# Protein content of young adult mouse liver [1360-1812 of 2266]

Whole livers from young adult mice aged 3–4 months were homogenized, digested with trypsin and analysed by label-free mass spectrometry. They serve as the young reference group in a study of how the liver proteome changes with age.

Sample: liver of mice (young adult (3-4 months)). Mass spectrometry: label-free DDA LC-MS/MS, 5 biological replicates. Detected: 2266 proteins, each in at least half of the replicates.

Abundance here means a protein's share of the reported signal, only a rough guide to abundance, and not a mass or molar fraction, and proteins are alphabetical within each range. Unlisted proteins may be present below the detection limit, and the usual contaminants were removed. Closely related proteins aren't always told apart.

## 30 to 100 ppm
Acetoacetyl-CoA synthetase (Aacs); Alanyl-tRNA editing protein Aarsd1 (Aarsd1); ATP-binding cassette sub-family A member 6 (Abca6); Phosphatidylcholine translocator ABCB4 (Abcb4); Iron-sulfur clusters transporter ABCB7, mitochondrial (Abcb7); ATP-binding cassette sub-family C member 3 (Abcc3); ATP-binding cassette sub-family F member 1 (Abcf1); Monoacylglycerol lipase ABHD6 (Abhd6); Acyl-coenzyme A amino acid N-acyltransferase 1 (Acnat1); Acyl-coenzyme A thioesterase 2, mitochondrial (Acot2); Peroxisomal succinyl-coenzyme A thioesterase (Acot4); Lysophosphatidic acid phosphatase type 6 (Acp6); Acyl-CoA synthetase short-chain family member 3, mitochondrial (Acss3); Alpha-centractin (Actr1a); Beta-centractin (Actr1b); Aminoacylase-1 (Acy1); Acireductone dioxygenase (Adi1).
Adenylosuccinate synthetase isozyme 2 (Adss2); Mitochondrial inner membrane m-AAA protease component AFG3L2 (Afg3l2); AHNAK nucleoprotein (Ahnak); A-kinase anchor protein 1, mitochondrial (Akap1); Aldo-keto reductase family 1 member B1 (Akr1b1); CD166 antigen (Alcam); Acidic leucine-rich nuclear phosphoprotein 32 family member B (Anp32b); Annexin A7 (Anxa7); AP-2 complex subunit alpha-1 (Ap2a1); DNA repair nuclease/redox regulator APEX1 (Apex1); Methylthioribulose-1-phosphate dehydratase (Apip); Apolipoprotein A-IV (Apoa4); Apolipoprotein A-V (Apoa5); ADP-ribosylation factor 5 (Arf5); ADP-ribosylation factor GTPase-activating protein 2 (Arfgap2); Actin-related protein 2/3 complex subunit 1A (Arpc1a); Actin-related protein 2/3 complex subunit 5 (Arpc5).
Actin-related protein 2/3 complex subunit 5-like protein (Arpc5l); Arylsulfatase B (Arsb); 60 kDa lysophospholipase (Aspg); ATPase family AAA domain-containing protein 3A (Atad3a); Ubiquitin-like-conjugating enzyme ATG3 (Atg3); Ubiquitin-like modifier-activating enzyme ATG7 (Atg7); V-type proton ATPase catalytic subunit A (Atp6v1a); V-type proton ATPase subunit E 1 (Atp6v1e1); V-type proton ATPase subunit H (Atp6v1h); Methylglutaconyl-CoA hydratase, mitochondrial (Auh); Lipid droplet-regulating VLDL assembly factor AUP1 (Aup1); Zinc-alpha-2-glycoprotein (Azgp1); Cholinesterase (Bche); Bcl-2-like protein 13 (Bcl2l13); Biliverdin reductase A (Blvra); BolA-like protein 1 (Bola1); Bisphosphoglycerate mutase (Bpgm).
Lys-63-specific deubiquitinase BRCC36 (Brcc3); Mitotic checkpoint protein BUB3 (Bub3); eIF5-mimic protein 2 (Bzw1); C2 domain-containing protein 2 (C2cd2); Complement component C8 gamma chain (C8g); Carbonic anhydrase 1 (Ca1); Carbonic anhydrase 5A, mitochondrial (Ca5a); Carbonic anhydrase-related protein (Ca8); Caldesmon 1 (Cald1); Calpain-2 catalytic subunit (Capn2); Cysteine--tRNA ligase, cytoplasmic (Cars1); Calpastatin (Cast); Cell division cycle and apoptosis regulator protein 1 (Ccar1); Antigen-presenting glycoprotein CD1d1 (Cd1d1/Cd1d2); Hsp90 co-chaperone Cdc37 (Cdc37); Cysteine dioxygenase type 1 (Cdo1); Cell adhesion molecule CEACAM1 (Ceacam1).
Centromere protein V (Cenpv); Complement factor H (Cfh); Mitochondrial intermembrane space import and assembly protein 40 (Chchd4); Anamorsin (Ciapin1); Creatine kinase B-type (Ckb); Chloride intracellular channel protein 1 (Clic1); Putative lipid scramblase CLPTM1 (Clptm1); ATP-dependent clpX-like chaperone, mitochondrial (Clpx); Clathrin light chain A (Clta); Clusterin (Clu); N-acylneuraminate cytidylyltransferase (Cmas); Cordon-bleu protein-like 1 (Cobll1); Coatomer subunit gamma-2 (Copg2); COP9 signalosome complex subunit 2 (Cops2); COP9 signalosome complex subunit 4 (Cops4); COP9 signalosome complex subunit 5 (Cops5); COP9 signalosome complex subunit 6 (Cops6).
COP9 signalosome complex subunit 7a (Cops7a); COP9 signalosome complex subunit 8 (Cops8); Ubiquinone biosynthesis O-methyltransferase, mitochondrial (Coq3); Ubiquinone biosynthesis monooxygenase COQ6, mitochondrial (Coq6); NADPH-dependent 3-demethoxyubiquinone 3-hydroxylase, mitochondrial (Coq7); Coronin-1C (Coro1c); Coronin-7 (Coro7); Ceruloplasmin (Cp); Copine-1 (Cpne1); Copine-3 (Cpne3); Carnitine O-acetyltransferase (Crat); Protein disulfide isomerase Creld1 (Creld1); Protein disulfide isomerase Creld2 (Creld2); Lambda-crystallin homolog (Cryl1); Cold shock domain-containing protein E1 (Csde1); Exportin-2 (Cse1l); Casein kinase II subunit beta (Csnk2b).
Cysteine and glycine-rich protein 3 (Csrp3); Lysosomal protective protein (Ctsa); Cathepsin F (Ctsf); Procathepsin L (Ctsl); Cullin-4A (Cul4a); Cytochrome P450 2B10 (Cyp2b10); Cytochrome P450, family 2, subfamily c, polypeptide 68 (Cyp2c68); Cytochrome P450 3A25 (Cyp3a25); CXXC motif containing zinc binding protein (Czib); DDB1- and CUL4-associated factor 8 (Dcaf8); m7GpppX diphosphatase (Dcps); Dynactin subunit 2 (Dctn2); DDRGK domain-containing protein 1 (Ddrgk1); ATP-dependent RNA helicase DDX3Y (Ddx3y); Deoxyribose-phosphate aldolase (Dera); Derlin-2 (Derl2); Delta(24)-sterol reductase (Dhcr24).
Short-chain dehydrogenase/reductase 3 (Dhrs3); Dehydrogenase/reductase SDR family member 7 (Dhrs7); H/ACA ribonucleoprotein complex subunit DKC1 (Dkc1); Disks large homolog 1 (Dlg1); DnaJ homolog subfamily A member 2 (Dnaja2); DnaJ homolog subfamily C member 5 (Dnajc5); Dynamin-1-like protein (Dnm1l); Dynamin-2 (Dnm2); Dihydropyrimidinase-related protein 2 (Dpysl2); E3 ubiquitin-protein ligase DTX3L (Dtx3l); Dual specificity protein phosphatase 3 (Dusp3); Cytoplasmic dynein 1 light intermediate chain 1 (Dync1li1); Elongation factor-like GTPase 1 (Efl1); 116 kDa U5 small nuclear ribonucleoprotein component (Eftud2); Eukaryotic translation initiation factor 1A, X-chromosomal (Eif1ax); Translation initiation factor eIF2B subunit gamma (Eif2b3); Translation initiation factor eIF2B subunit delta (Eif2b4).
Eukaryotic translation initiation factor 3 subunit G (Eif3g); Eukaryotic translation initiation factor 3 subunit L (Eif3l); Eukaryotic initiation factor 4A-III (Eif4a3); Eukaryotic translation initiation factor 4H (Eif4h); Eukaryotic translation initiation factor 5 (Eif5); Eukaryotic translation initiation factor 5B (Eif5b); ER membrane protein complex subunit 1 (Emc1); Endoplasmic reticulum membrane protein complex subunit 7 (Emc7); ER membrane protein complex subunit 8 (Emc8); Echinoderm microtubule-associated protein-like 2 (Eml2); Endonuclease G, mitochondrial (Endog); Epidermal growth factor receptor kinase substrate 8-like protein 2 (Eps8l2); Endoplasmic reticulum aminopeptidase 1 (Erap1); Endoplasmic reticulum-Golgi intermediate compartment protein 1 (Ergic1); RNA-binding protein EWS (Ewsr1); FAS-associated factor 2 (Faf2); IgG receptor FcRn large subunit p51 (Fcgrt).
NADPH:adrenodoxin oxidoreductase, mitochondrial (Fdxr); Fermitin family homolog 2 (Fermt2); Fetuin-B (Fetub); FAD synthase (Flad1); Ferritin heavy chain (Fth1); Fucose mutarotase (Fuom); RNA-binding protein FUS (Fus); UDP-glucose 4-epimerase (Gale); Galactose-1-phosphate uridylyltransferase (Galt); Glycine--tRNA ligase (Gars1); GTP cyclohydrolase 1 (Gch1); Stalled ribosome sensor GCN1 (Gcn1); Guanine deaminase (Gda); Elongation factor G, mitochondrial (Gfm1); Glutamine--fructose-6-phosphate aminotransferase [isomerizing] 1 (Gfpt1); Gamma-glutamylaminecyclotransferase (Ggact); Vitamin K-dependent gamma-carboxylase (Ggcx).
GTPase IMAP family member 4 (Gimap4); Glutaredoxin-3 (Glrx3); Ganglioside GM2 activator (Gm2a); Mannose-1-phosphate guanylyltransferase catalytic subunit beta (Gmppb); Guanine nucleotide-binding protein G(i) subunit alpha-3 (Gnai3); Guanine nucleotide-binding protein G(s) subunit alpha isoforms short (Gnas); Guanine nucleotide-binding protein G(I)/G(S)/G(T) subunit beta-1 (Gnb1); Guanine nucleotide-binding protein G(I)/G(S)/G(O) subunit gamma-12 (Gng12); Golgi SNAP receptor complex member 2 (Gosr2); Glycerol-3-phosphate acyltransferase 1, mitochondrial (Gpam); COP9 signalosome complex subunit 1 (Gps1); Gelsolin (Gsn); Glutathione reductase, mitochondrial (Gsr); Glutathione S-transferase Mu 4 (Gstm4); Glutathione S-transferase Mu 7 (Gstm7); Glycogenin-1 (Gyg1); H-2 class I histocompatibility antigen, D-B alpha chain (H2-D1/H2-L).
Porphobilinogen deaminase (Hmbs); High mobility group nucleosome-binding domain-containing protein 5 (Hmgn5); Histamine N-methyltransferase (Hnmt); Heterogeneous nuclear ribonucleoprotein A0 (Hnrnpa0); Heterogeneous nuclear ribonucleoprotein L-like (Hnrnpll); Heterogeneous nuclear ribonucleoprotein U-like protein 1 (Hnrnpul1); Haptoglobin (Hp); Histidine-rich glycoprotein (Hrg); Heat shock 70 kDa protein 1B (Hspa1b/Hspa1a); Insulin-like growth factor-binding protein 4 (Igfbp4); Ig gamma-1 chain C region secreted form (Ighg1); Ig heavy chain V region AC38 205.12 (Ighv1-42); 2-hydroxyacyl-CoA lyase 2 (Ilvbl); Inosine-5'-monophosphate dehydrogenase 2 (Impdh2); Importin-7 (Ipo7); Isochorismatase domain-containing protein 2B (Isoc2b); Inter-alpha-trypsin inhibitor heavy chain H2 (Itih2).
Inter alpha-trypsin inhibitor, heavy chain 4 (Itih4); Junction plakoglobin (Jup); Far upstream element-binding protein 2 (Khsrp); Kinesin-like protein (Kif13b); Kinesin-1 heavy chain (Kif5b); GTPase KRas (Kras); L-2-hydroxyglutarate dehydrogenase, mitochondrial (L2hgdh); Trans-L-3-hydroxyproline dehydratase (L3hypdh); Ragulator complex protein LAMTOR5 (Lamtor5); Leucine--tRNA ligase, cytoplasmic (Lars1); Lipid droplet-associated hydrolase (Ldah); Lamin-B2 (Lmnb2); Lon protease homolog 2, peroxisomal (Lonp2); Lipoma-preferred partner homolog (Lpp); Alpha-2-macroglobulin receptor-associated protein (Lrpap1); Luc7-like protein 3 (Luc7l3); LYR motif-containing protein 4 (Lyrm4).
Cation-dependent mannose-6-phosphate receptor (M6pr); Protein MAL2 (Mal2); Alpha-mannosidase 2 (Man2a1); Epididymis-specific alpha-mannosidase (Man2b2); Dual specificity mitogen-activated protein kinase kinase 1 (Map2k1); Methionine--tRNA ligase, cytoplasmic (Mars1); Malonyl-CoA-acyl carrier protein transacylase, mitochondrial (Mcat); Malignant T-cell-amplified sequence 1 (Mcts1); Protein MEMO1 (Memo1); Methionine aminopeptidase 2 (Metap2); Mitofusin-2 (Mfn2); Transport and Golgi organization protein 1 homolog (Mia3); Malectin (Mlec); Corrinoid adenosyltransferase MMAB (Mmab); Mannose-6-phosphate isomerase (Mpi); Mitochondrial inner membrane protein Mpv17 (Mpv17); Macrophage mannose receptor 1 (Mrc1).
Large ribosomal subunit protein uL10m (Mrpl10); Large ribosomal subunit protein uL3m (Mrpl3); Large ribosomal subunit protein mL38 (Mrpl38); Large ribosomal subunit protein mL40 (Mrpl40); Large ribosomal subunit protein mL42 (Mrpl42); Small ribosomal subunit protein uS3m (Mrps24); Small ribosomal subunit protein mS31 (Mrps31); Ribosome-recycling factor, mitochondrial (Mrrf); S-methyl-5'-thioadenosine phosphorylase (Mtap); Protein LYRIC (Mtdh); 5-formyltetrahydrofolate cyclo-ligase (Mthfsl); NADH-ubiquinone oxidoreductase chain 1 (Mtnd1); Metaxin-1 (Mtx1); Murinoglobulin-2 (Mug2); Major urinary protein 7 (Mup7); Mevalonate kinase (Mvk); Myb-binding protein 1A (Mybbp1a).
MYG1 exonuclease (Myg1); Myosin light chain 1/3, skeletal muscle isoform (Myl1); Myosin, light chain 12A, regulatory, non-sarcomeric (Myl12a); Unconventional myosin-XVIIIa (Myo18a); Unconventional myosin-Ib (Myo1b); Unconventional myosin-Ic (Myo1c); N-alpha-acetyltransferase 10 (Naa10); Alpha-N-acetylglucosaminidase (Naglu); Nucleosome assembly protein 1-like 1 (Nap1l1); Alpha-soluble NSF attachment protein (Napa); Arylamine N-acetyltransferase 2 (Nat2); BOS complex subunit NCLN (Ncln); NADH dehydrogenase [ubiquinone] 1 alpha subcomplex subunit 13 (Ndufa13); NADH dehydrogenase [ubiquinone] 1 beta subcomplex subunit 6 (Ndufb6); NADH dehydrogenase [ubiquinone] 1 beta subcomplex subunit 7 (Ndufb7); E3 ubiquitin-protein ligase NEDD4 (Nedd4); Cysteine desulfurase (Nfs1).
H/ACA ribonucleoprotein complex subunit 2 (Nhp2); Protein NipSnap homolog 3B (Nipsnap3b); Nicotinamide/nicotinic acid mononucleotide adenylyltransferase 1 (Nmnat1); Glycylpeptide N-tetradecanoyltransferase 1 (Nmt1); Nucleolar protein 56 (Nop56); Puromycin-sensitive aminopeptidase (Npepps); Nuclear protein localization protein 4 homolog (Nploc4); Nardilysin (Nrdc); NSFL1 cofactor p47 (Nsfl1c); Bis(5'-nucleosyl)-tetraphosphatase [asymmetrical] (Nudt2); Obg-like ATPase 1 (Ola1); Optic atrophy 3 protein homolog (Opa3); Protein OS-9 (Os9); Oxysterol-binding protein 1 (Osbp); Oxysterol-binding protein-related protein 1 (Osbpl1a); Ubiquitin thioesterase OTUB1 (Otub1); Ig lambda-1 chain C region (P01843).
Polyadenylate-binding protein (Pabpc4); Protein kinase C and casein kinase substrate in neurons protein 2 (Pacsin2); Platelet-activating factor acetylhydrolase 2, cytoplasmic (Pafah2); Protein mono-ADP-ribosyltransferase PARP9 (Parp9); Phosphatidylcholine transfer protein (Pctp); Choline-phosphate cytidylyltransferase A (Pcyt1a); Programmed cell death protein 6 (Pdcd6); Pyruvate dehydrogenase protein X component, mitochondrial (Pdhx); PDZ and LIM domain protein 5 (Pdlim5); Pyridoxal-dependent decarboxylase domain-containing protein 1 (Pdxdc1); Peroxisomal membrane protein PEX16 (Pex16); Peroxisomal targeting signal 1 receptor (Pex5); Peroxisomal ATPase PEX6 (Pex6); 6-phosphofructo-2-kinase/fructose-2,6-bisphosphatase 1 (Pfkfb1); ATP-dependent 6-phosphofructokinase, liver type (Pfkl); Phosphoacetylglucosamine mutase (Pgm3); Glycerol-3-phosphate phosphatase (Pgp).
Pirin (Pir); Phosphatidylinositol transfer protein alpha isoform (Pitpna); Group XIIB secretory phospholipase A2-like protein (Pla2g12b); Phospholipase A-2-activating protein (Plaa); Phospholipase B-like 1 (Plbd1); Putative phospholipase B-like 2 (Plbd2); Perilipin-2 (Plin2); Perilipin-3 (Plin3); Plexin-B2 (Plxnb2); Polymerase delta-interacting protein 2 (Poldip2); Phosphopantothenate--cysteine ligase (Ppcs); Protein phosphatase 1F (Ppm1f); Serine/threonine-protein phosphatase PP1-alpha catalytic subunit (Ppp1ca); Protein phosphatase 1 regulatory subunit 7 (Ppp1r7); Serine/threonine-protein phosphatase 6 regulatory subunit 1 (Ppp6r1); Lysosomal Pro-X carboxypeptidase (Prcp); Prolyl endopeptidase (Prep).
cAMP-dependent protein kinase type II-alpha regulatory subunit (Prkar2a); Interferon-inducible double-stranded RNA-dependent protein kinase activator A (Prkra); Pre-mRNA-processing-splicing factor 8 (Prpf8); Protein PRRC1 (Prrc1); Peroxiredoxin-like 2A (Prxl2a); Proteasome subunit beta type-8 (Psmb8); 26S proteasome non-ATPase regulatory subunit 5 (Psmd5); Small ribosomal subunit protein mS39 (Ptcd3); Serine/threonine-protein phosphatase 2A activator (Ptpa); Transcriptional regulator protein Pur-beta (Purb); Uncharacterized protein C2orf72 homolog (Q9CYS6); Queuosine 5'-phosphate N-glycosylase/hydrolase (QNG1); Ras-related protein Rab-11B (Rab11b); Ras-related protein Rab-21 (Rab21); Ras-related protein Rab-2A (Rab2a/Rab2b); Ras-related protein Rab-9A (Rab9a); Histone-binding protein RBBP4 (Rbbp4).
Histone-binding protein RBBP7 (Rbbp7); Ribokinase (Rbks); RNA-binding protein 3 (Rbm3); Retinol-binding protein 4 (Rbp4); RNA-binding protein with multiple splicing 2 (Rbpms2); Retinol dehydrogenase 11 (Rdh11); RDH16 family member 1 (Rdh16f1); Cis-retinol/3alpha hydroxysterol short-chain dehydrogenase-like protein (Rdh16f2); E3 ubiquitin-protein ligase RNF114 (Rnf114); Ras suppressor protein 1 (Rsu1); Reticulon-4 (Rtn4); RuvB-like 1 (Ruvbl1); Deoxynucleoside triphosphate triphosphohydrolase SAMHD1 (Samhd1); Secretory carrier-associated membrane protein 3 (Scamp3); Serine dehydratase-like (Sdsl); Signal peptidase complex catalytic subunit SEC11A (Sec11a); Protein transport protein Sec16B (Sec16b).
Protein transport protein Sec23B (Sec23b); SEC24 homolog C, COPII coat complex component (Sec24c); SEC24 homolog D, COPII coat complex component (Sec24d); Protein adenylyltransferase SelO, mitochondrial (Selenoo); O-phosphoseryl-tRNA(Sec) selenium transferase (Sepsecs); Alpha-1-antitrypsin 1-5 (Serpina1e); Splicing factor 1 (Sf1); Splicing factor 3A subunit 1 (Sf3a1); Splicing factor 3B subunit 1 (Sf3b1); Splicing factor 3B subunit 2 (Sf3b2); Sideroflexin-2 (Sfxn2); Sphingosine-1-phosphate lyase 1 (Sgpl1); NAD-dependent protein deacylase sirtuin-5, mitochondrial (Sirt5); Solute carrier family 22 member 1 (Slc22a1); Solute carrier family 22, member 30 (Slc22a30); Electrogenic aspartate/glutamate antiporter SLC25A12, mitochondrial (Slc25a12); Mitochondrial 2-oxodicarboxylate carrier (Slc25a21).
Sulfate anion transporter 1 (Slc26a1); High affinity copper uptake protein 1 (Slc31a1); Band 3 anion transport protein (Slc4a1); Synaptosomal-associated protein 47 (Snap47); U1 small nuclear ribonucleoprotein A (Snrpa); Beta-1-syntrophin (Sntb1); Sorting nexin-3 (Snx3); Sorting nexin-5 (Snx5); C-Jun-amino-terminal kinase-interacting protein 4 (Spag9); SPRY domain-containing protein 4 (Spryd4); Steroid receptor RNA activator 1 (Sra1); Sorcin (Sri); Signal recognition particle 19 kDa protein (Srp19); Signal recognition particle subunit SRP68 (Srp68); Serine/arginine-rich splicing factor 1 (Srsf1); Serine/arginine-rich splicing factor 2 (Srsf2); Lupus La protein homolog (Ssb).
Signal transducer and activator of transcription 1 (Stat1); Signal transducer and activator of transcription 3 (Stat3); Signal transducer and activator of transcription 5B (Stat5b/Stat5a); Starch-binding domain-containing protein 1 (Stbd1); Metalloreductase STEAP4 (Steap4); Stomatin-like protein 2, mitochondrial (Stoml2); Dolichyl-diphosphooligosaccharide--protein glycosyltransferase subunit STT3B (Stt3b); Syntaxin-12 (Stx12); Sulfotransferase 1B1 (Sult1b1); Surfeit locus protein 1 (Surf1); Synapse-associated protein 1 (Syap1); Heterogeneous nuclear ribonucleoprotein Q (Syncrip); Synaptojanin-2-binding protein (Synj2bp); TAF15 RNA polymerase II, TATA box binding protein (TBP)-associated factor (Taf15); Tapasin (Tapbp); Tubulin-specific chaperone cofactor E-like protein (Tbcel); Transducin beta-like protein 2 (Tbl2).
Transcription elongation factor A protein 1 (Tcea1); Transcription factor A, mitochondrial (Tfam); Mitochondrial import inner membrane translocase subunit TIM44 (Timm44); Mitochondrial import inner membrane translocase subunit TIM50 (Timm50); Transmembrane 9 superfamily member 2 (Tm9sf2); Transmembrane 9 superfamily member 3 (Tm9sf3); Transmembrane emp24 domain-containing protein 5 (Tmed5); Transmembrane protein 214 (Tmem214); Transportin-1 (Tnpo1); Mitochondrial import receptor subunit TOM40 homolog (Tomm40); Torsin-1A-interacting protein 1 (Tor1aip1); Torsin-1A-interacting protein 2 (Tor1aip2); Tumor protein D54 (Tpd52l2); Tropomyosin alpha-1 chain (Tpm1); Tropomyosin alpha-4 chain (Tpm4); Transformer-2 protein homolog beta (Tra2b); TraB domain-containing protein (Trabd).
Elongation factor Ts, mitochondrial (Tsfm); Thiosulfate sulfurtransferase (rhodanese)-like domain containing 1 (Tstd1); Twinfilin-1 (Twf1); Splicing factor U2AF 65 kDa subunit (U2af2); Ubiquitin-associated protein 2-like (Ubap2l); SUMO-conjugating enzyme UBC9 (Ube2i); Ubiquitin-conjugating enzyme E2 K (Ube2k); Ubiquitin-conjugating enzyme E2 variant 2 (Ube2v2); Ubiquilin-1 (Ubqln1); E3 ubiquitin-protein ligase UBR4 (Ubr4); Ubiquitin carboxyl-terminal hydrolase isozyme L3 (Uchl3/Uchl4); Ubiquitin carboxyl-terminal hydrolase isozyme L5 (Uchl5); E3 UFM1-protein ligase 1 (Ufl1); UDP-glucuronosyltransferase 1-2 (Ugt1a2); UDP-glucuronosyltransferase 1A9 (Ugt1a9); UDP-glucuronosyltransferase (Ugt2b35); UDP-glucuronosyltransferase 3A1 (Ugt3a1).
Uridine 5'-monophosphate synthase (Umps); Regulator of nonsense transcripts 1 (Upf1); Ubiquitin carboxyl-terminal hydrolase 10 (Usp10); Ubiquitin carboxyl-terminal hydrolase 4 (Usp4); Utrophin (Utrn); Pantetheinase (Vnn1); Vitronectin (Vtn); Tryptophan--tRNA ligase, cytoplasmic (Wars1); Xaa-Pro aminopeptidase 1 (Xpnpep1); Exportin-1 (Xpo1); Synaptobrevin homolog YKT6 (Ykt6).